**Drosophila melanogaster Obp56a General odorant-binding protein 56a**

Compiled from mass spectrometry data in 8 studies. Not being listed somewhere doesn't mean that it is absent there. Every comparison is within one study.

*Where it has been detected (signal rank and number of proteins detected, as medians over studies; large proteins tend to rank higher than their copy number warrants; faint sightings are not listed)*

larva | rank 440 of 5100 (2 studies, 360 to 520)
prepupa | rank 580 of 6900 (1 study)
whole body | rank 1000 of 3100 (3 studies, 540 to 3400)
head | rank 1500 of 3800 (3 studies, 600 to 2200)

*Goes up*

fat body of third instar Drosophila melanogaster larvae; POLγ exonuclease-deficient mtDNA mutator vs tamas wild-type control: 3.7× (n=4)

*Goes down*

adult female Drosophila melanogaster at day 4; Lsp2 RNAi vs lacZ RNAi control: 1.7× (n=6)